**Sus scrofa ACP2, Uncharacterized protein [A0A287A023]**

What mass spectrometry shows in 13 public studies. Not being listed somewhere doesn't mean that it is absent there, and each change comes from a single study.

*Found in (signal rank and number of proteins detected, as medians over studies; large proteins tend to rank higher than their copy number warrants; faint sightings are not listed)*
* liver: no. 1300 of 5600 (1 study)
* distal colon: no. 1000 of 3200 (1 study)
* jejunum: no. 1300 of 3500 (1 study)
* proximal colon: no. 1300 of 3500 (1 study)
* stomach pylorus: no. 1300 of 3000 (1 study)
* cecum: no. 1500 of 3500 (1 study)
* stomach fundus: no. 1400 of 2400 (1 study)
* pancreas: no. 2300 of 6900 (1 study)
* anterior pituitary cells: no. 2300 of 6400 (1 study)
* ileum: no. 1700 of 3300 (1 study)
* longissimus dorsi muscle: no. 2400 of 5100 (1 study)
* lung: no. 2300 of 4600 (1 study)
* lung: no. 2700 of 6100 (1 study)
* duodenum: no. 2100 of 3500 (1 study)
* endometrium: no. 2600 of 5100 (1 study)
* kidney: no. 2200 of 3300 (1 study)
* heart left ventricle: no. 2400 of 3500 (1 study)
* cerebral cortex: no. 2900 of 4600 (1 study)
* pituitary gland: no. 4300 of 6400 (1 study)
* pancreatic ductal organoids: no. 5500 of 8300 (1 study)

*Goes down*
* 6 months vs 0 months old, large-body Lijiang pigs — longissimus dorsi muscle of large-body Lijiang pigs — quantified only in large 0 mo (n=3)